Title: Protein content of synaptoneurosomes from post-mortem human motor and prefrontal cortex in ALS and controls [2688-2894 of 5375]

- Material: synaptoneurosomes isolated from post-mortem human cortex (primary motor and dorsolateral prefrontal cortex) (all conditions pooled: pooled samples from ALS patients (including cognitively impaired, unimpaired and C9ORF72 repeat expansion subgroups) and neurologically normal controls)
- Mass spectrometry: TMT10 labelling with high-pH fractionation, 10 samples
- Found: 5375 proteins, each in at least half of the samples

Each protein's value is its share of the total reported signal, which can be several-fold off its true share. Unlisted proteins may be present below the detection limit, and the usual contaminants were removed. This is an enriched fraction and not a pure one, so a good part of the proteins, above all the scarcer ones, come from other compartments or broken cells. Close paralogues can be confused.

Renin receptor (ATP6AP2): 78 ppm; Transmembrane 9 superfamily member 2 (TM9SF2): 78 ppm; Elongator complex protein 3 (ELP3): 78 ppm; Reactive oxygen species modulator 1 (ROMO1): 78 ppm; Biotin--protein ligase (HLCS): 78 ppm; Ubiquinol-cytochrome c reductase complex assembly factor 2 (UQCC2): 78 ppm; NUAK family SNF1-like kinase 1 (NUAK1): 78 ppm; Serine/threonine-protein phosphatase 6 regulatory subunit 3 (PPP6R3): 78 ppm; Large ribosomal subunit protein uL15 (RPL27A): 78 ppm; Gamma-tubulin complex component 2 (TUBGCP2): 78 ppm; NADH-ubiquinone oxidoreductase chain 1 (MT-ND1): 78 ppm; Large ribosomal subunit protein mL48 (MRPL48): 78 ppm; Proton-coupled zinc antiporter SLC30A1 (SLC30A1): 77 ppm; Bisphosphoglycerate mutase (BPGM): 77 ppm; 2-hydroxyacyl-CoA lyase 2 (ILVBL): 77 ppm.
Peroxisomal acyl-coenzyme A oxidase 3 (ACOX3): 77 ppm; T-cell immunomodulatory protein (ITFG1): 77 ppm; Exonuclease 3'-5' domain-containing protein 2 (EXD2): 77 ppm; DDRGK domain-containing protein 1 (DDRGK1): 77 ppm; Cholesterol 24-hydroxylase (CYP46A1): 77 ppm; Liprin-alpha-1 (PPFIA1): 77 ppm; Succinate dehydrogenase cytochrome b560 subunit, mitochondrial (SDHC): 77 ppm; Serum amyloid P-component (APCS): 77 ppm; Leucine-rich repeat transmembrane neuronal protein 4 (LRRTM4): 77 ppm; Protein LZIC (LZIC): 77 ppm; CDP-diacylglycerol--inositol 3-phosphatidyltransferase (CDIPT): 77 ppm; Magnesium-dependent phosphatase 1 (MDP1): 77 ppm; Ubiquitin carboxyl-terminal hydrolase 15 (USP15): 77 ppm; Enoyl-CoA delta isomerase 1, mitochondrial (ECI1): 77 ppm; Nitric oxide synthase 1 (NOS1): 77 ppm.
Transmembrane anterior posterior transformation protein 1 homolog (TAPT1): 77 ppm; YTH domain-containing family protein 3 (YTHDF3): 77 ppm; Protein O-linked-mannose beta-1,4-N-acetylglucosaminyltransferase 2 (POMGNT2): 76 ppm; Neuralized-like protein 4 (NEURL4): 76 ppm; Regulator of G-protein signaling 7-binding protein (RGS7BP): 76 ppm; Isoamyl acetate-hydrolyzing esterase 1 homolog (IAH1): 76 ppm; Transmembrane protein 163 (TMEM163): 76 ppm; Histone H2B type 2-E (H2BC21/H2BC3/H2BC17/…): 76 ppm; PDZ domain-containing protein GIPC1 (GIPC1): 76 ppm; Small ribosomal subunit protein mS35 (MRPS35): 76 ppm; Alpha-mannosidase 2C1 (MAN2C1): 76 ppm; Signal recognition particle subunit SRP54 (SRP54): 76 ppm; Armadillo repeat-containing protein 6 (ARMC6): 76 ppm; Tether containing UBX domain for GLUT4 (ASPSCR1): 76 ppm; Ribosome quality control complex subunit NEMF (NEMF): 76 ppm.
Casein kinase I isoform epsilon (CSNK1E): 76 ppm; Methylthioribose-1-phosphate isomerase (MRI1): 76 ppm; Neuroserpin (SERPINI1): 76 ppm; DENN domain-containing protein 4B (DENND4B): 76 ppm; Proteasome subunit beta type-7 (PSMB7): 76 ppm; Myotrophin (MTPN): 76 ppm; Exopolyphosphatase PRUNE1 (PRUNE1): 76 ppm; 26S proteasome non-ATPase regulatory subunit 9 (PSMD9): 76 ppm; EPM2A-interacting protein 1 (EPM2AIP1): 75 ppm; Probable cysteine--tRNA ligase, mitochondrial (CARS2): 75 ppm; ADP-ribose pyrophosphatase, mitochondrial (NUDT9): 75 ppm; Superkiller complex protein 8 (SKIC8): 75 ppm; LysM and putative peptidoglycan-binding domain-containing protein 2 (LYSMD2): 75 ppm; F-actin-capping protein subunit alpha-1 (CAPZA1): 75 ppm; Adenosine 5'-monophosphoramidase HINT2 (HINT2): 75 ppm.
BRISC and BRCA1-A complex member 1 (BABAM1): 75 ppm; Ras-related protein Rab-13 (RAB13): 75 ppm; Receptor tyrosine-protein kinase erbB-4 (ERBB4): 75 ppm; Cathepsin Z (CTSZ): 75 ppm; F-box/LRR-repeat protein 16 (FBXL16): 75 ppm; Leucine zipper putative tumor suppressor 1 (LZTS1): 75 ppm; Nuclear receptor-binding protein (NRBP1): 75 ppm; SEC14-like protein 2 (SEC14L2): 75 ppm; Protein FAM210A (FAM210A): 75 ppm; Steryl-sulfatase (STS): 75 ppm; Potassium/sodium hyperpolarization-activated cyclic nucleotide-gated channel 2 (HCN2): 75 ppm; Copper chaperone for superoxide dismutase (CCS): 75 ppm; Translin (TSN): 75 ppm; Ras-related GTP-binding protein A (RRAGA/RRAGB): 75 ppm; Vacuolar protein-sorting-associated protein 25 (VPS25): 75 ppm.
Sarcolemmal membrane-associated protein (SLMAP): 75 ppm; MAGUK p55 subfamily member 7 (MPP7): 75 ppm; Adhesion G protein-coupled receptor B1 (ADGRB1): 75 ppm; cAMP-dependent protein kinase catalytic subunit alpha (PRKACA): 75 ppm; Exportin-T (XPOT): 75 ppm; Echinoderm microtubule-associated protein-like 2 (EML2): 75 ppm; Polyadenylate-binding protein-interacting protein 1 (PAIP1): 75 ppm; Ciliary neurotrophic factor receptor subunit alpha (CNTFR): 74 ppm; Endoplasmic reticulum membrane protein complex subunit 7 (EMC7): 74 ppm; Ensconsin (MAP7): 74 ppm; Dipeptidyl peptidase 2 (DPP7): 74 ppm; Ubiquitin carboxyl-terminal hydrolase 32 (USP32): 74 ppm; Actin-like protein 6B (ACTL6B): 74 ppm; Cyclin-dependent kinase 14 (CDK14): 74 ppm; Amyloid-beta A4 precursor protein-binding family A member 1 (APBA1): 74 ppm.
Dynactin subunit 5 (DCTN5): 74 ppm; Peroxiredoxin-4 (PRDX4): 74 ppm; RUN domain-containing protein 3A (RUNDC3A): 74 ppm; Proteasomal ubiquitin receptor ADRM1 (ADRM1): 74 ppm; Coiled-coil domain-containing protein 92 (CCDC92): 74 ppm; Serine/threonine-protein kinase ULK3 (ULK3): 74 ppm; Sec1 family domain-containing protein 2 (SCFD2): 74 ppm; Autophagy-related protein 2 homolog A (ATG2A): 74 ppm; E3 ubiquitin-protein ligase TRIM32 (TRIM32): 74 ppm; Integrin alpha-2 (ITGA2): 74 ppm; Galactocerebrosidase (GALC): 74 ppm; Cytoplasmic phosphatidylinositol transfer protein 1 (PITPNC1): 74 ppm; Transcription factor BTF3 (BTF3): 74 ppm; Mitochondrial intermembrane space import and assembly protein 40 (CHCHD4): 73 ppm; Amyloid beta precursor like protein 1 (APLP1): 73 ppm.
N-acyl-phosphatidylethanolamine-hydrolyzing phospholipase D (NAPEPLD): 73 ppm; Bis(5'-adenosyl)-triphosphatase (FHIT): 73 ppm; Small ribosomal subunit protein uS11 (RPS14): 73 ppm; Iron-sulfur cluster assembly factor IBA57, mitochondrial (IBA57): 73 ppm; Diacylglycerol kinase theta (DGKQ): 73 ppm; Small nuclear ribonucleoprotein Sm D2 (SNRPD2): 73 ppm; Insulin-degrading enzyme (IDE): 73 ppm; Oxysterol-binding protein-related protein 6 (OSBPL6): 73 ppm; Ataxin-2-like protein (ATXN2L): 73 ppm; Heterogeneous nuclear ribonucleoprotein D-like (HNRNPDL): 73 ppm; LYR motif-containing protein 9 (LYRM9): 73 ppm; Peroxisomal membrane protein PEX14 (PEX14): 73 ppm; WD repeat and FYVE domain-containing protein 1 (WDFY1): 73 ppm; Serine/threonine-protein phosphatase 2A 55 kDa regulatory subunit B delta isoform (PPP2R2D): 73 ppm; Double-stranded RNA-binding protein Staufen homolog 1 (STAU1): 73 ppm.
Peptidyl-prolyl cis-trans isomerase FKBP2 (FKBP2): 72 ppm; Ribosome quality control complex subunit TCF25 (TCF25): 72 ppm; Cleavage and polyadenylation specificity factor subunit 5 (NUDT21): 72 ppm; HLA class I histocompatibility antigen, A alpha chain (HLA-A): 72 ppm; Gap junction beta-6 protein (GJB6): 72 ppm; Ras-related protein Rab-31 (RAB31): 72 ppm; Reticulophagy regulator 2 (RETREG2): 72 ppm; Protein farnesyltransferase/geranylgeranyltransferase type-1 subunit alpha (FNTA): 72 ppm; Translation factor GUF1, mitochondrial (GUF1): 72 ppm; RB1-inducible coiled-coil protein 1 (RB1CC1): 72 ppm; Small ribosomal subunit protein mS39 (PTCD3): 72 ppm; NT-3 growth factor receptor (NTRK3): 72 ppm; Proteasome subunit beta type-3 (PSMB3): 72 ppm; Charged multivesicular body protein 6 (CHMP6): 72 ppm; UPF0696 protein C11orf68 (C11orf68): 72 ppm.
G-rich sequence factor 1 (GRSF1): 72 ppm; Short-chain specific acyl-CoA dehydrogenase, mitochondrial (ACADS): 72 ppm; BRO1 domain-containing protein BROX (BROX): 72 ppm; BRISC complex subunit Abraxas 2 (ABRAXAS2): 72 ppm; Protein phosphatase 1E (PPM1E): 72 ppm; TBC domain-containing protein kinase-like protein (TBCK): 72 ppm; Sterol-4-alpha-carboxylate 3-dehydrogenase, decarboxylating (NSDHL): 72 ppm; C-reactive protein (CRP): 72 ppm; Sorting nexin-9 (SNX9): 72 ppm; Ribosomal protein S6 kinase alpha-3 (RPS6KA3): 72 ppm; MAM domain-containing glycosylphosphatidylinositol anchor protein 2 (MDGA2): 71 ppm; FGFR1 oncogene partner 2 (FGFR1OP2): 71 ppm; Glutathione S-transferase Mu 5 (GSTM5): 71 ppm; WD repeat domain phosphoinositide-interacting protein 4 (WDR45): 71 ppm; Developmentally-regulated GTP-binding protein 1 (DRG1): 71 ppm.
Tyrosine-protein phosphatase non-receptor type 5 (PTPN5): 71 ppm; Geranylgeranyl transferase type-2 subunit beta (RABGGTB): 71 ppm; Large ribosomal subunit protein uL3m (MRPL3): 71 ppm; Regulator of G-protein signaling 17 (RGS17): 71 ppm; Copine-8 (CPNE8): 71 ppm; RING finger protein 141 (RNF141): 71 ppm; Vesicle-associated membrane protein 7 (VAMP7): 71 ppm; U6 snRNA-associated Sm-like protein LSm6 (LSM6): 71 ppm; Metallothionein-3 (MT3): 71 ppm; Protein S100-A8 (S100A8): 71 ppm; Tryptophan--tRNA ligase, mitochondrial (WARS2): 71 ppm; ADP-sugar pyrophosphatase (NUDT5): 70 ppm; Paraneoplastic antigen Ma1 (PNMA1): 70 ppm; FAST kinase domain-containing protein 5, mitochondrial (FASTKD5): 70 ppm; Dihydroxyacetone phosphate acyltransferase (GNPAT): 70 ppm.
Contactin-associated protein-like 4 (CNTNAP4): 70 ppm; Protein zer-1 homolog (ZER1): 70 ppm; Signal peptide peptidase (HM13): 70 ppm; Histone-arginine methyltransferase CARM1 (CARM1): 70 ppm; Developmentally-regulated GTP-binding protein 2 (DRG2): 70 ppm; Translation initiation factor eIF2B subunit delta (EIF2B4): 70 ppm; Synergin gamma (SYNRG): 70 ppm; Solute carrier family 22 member 23 (SLC22A23): 70 ppm; F-actin-uncapping protein LRRC16A (CARMIL1): 70 ppm; E3 ubiquitin-protein ligase listerin (LTN1): 70 ppm; PDZ domain-containing protein 8 (PDZD8): 70 ppm; Heat shock protein beta-8 (HSPB8): 70 ppm; LIM domain kinase 1 (LIMK1): 70 ppm; Deoxyguanosine kinase, mitochondrial (DGUOK): 70 ppm; Ubiquitin domain-containing protein UBFD1 (UBFD1): 70 ppm.
Parvalbumin alpha (PVALB): 70 ppm; Trafficking protein particle complex subunit 12 (TRAPPC12): 70 ppm; Lanosterol synthase (LSS): 70 ppm; Serine palmitoyltransferase 2 (SPTLC2): 70 ppm; CXXC motif containing zinc binding protein (CZIB): 70 ppm; Heme A synthase COX15 (COX15): 70 ppm; Lysophosphatidylserine lipase ABHD12 (ABHD12): 70 ppm; VPS9 domain-containing protein 1 (VPS9D1): 70 ppm; AP-3 complex subunit sigma-2 (AP3S2): 69 ppm; Microsomal glutathione S-transferase 1 (MGST1): 69 ppm; Prefoldin subunit 4 (PFDN4): 69 ppm; Phospholysine phosphohistidine inorganic pyrophosphate phosphatase (LHPP): 69 ppm; Dynein axonemal heavy chain 8 (DNAH8): 69 ppm; Charged multivesicular body protein 7 (CHMP7): 69 ppm; Phosphatidylserine decarboxylase proenzyme, mitochondrial (PISD): 69 ppm.
Monocarboxylate transporter 1 (SLC16A1): 69 ppm; H(+)/Cl(-) exchange transporter 6 (CLCN6): 69 ppm; Vacuolar fusion protein CCZ1 homolog (CCZ1/CCZ1B): 69 ppm; DIS3-like exonuclease 2 (DIS3L2): 69 ppm; 3-ketodihydrosphingosine reductase (KDSR): 69 ppm; Bis(5'-nucleosyl)-tetraphosphatase [asymmetrical] (NUDT2): 69 ppm; KH domain-containing RNA-binding protein QKI (QKI): 69 ppm; MAP/microtubule affinity-regulating kinase 3 (MARK3): 69 ppm; Kelch-like protein 22 (KLHL22): 69 ppm; Astrotactin-2 (ASTN2): 69 ppm; Spliceosome associated factor 3, U4/U6 recycling protein (SART3): 69 ppm; Zyxin (ZYX): 69 ppm.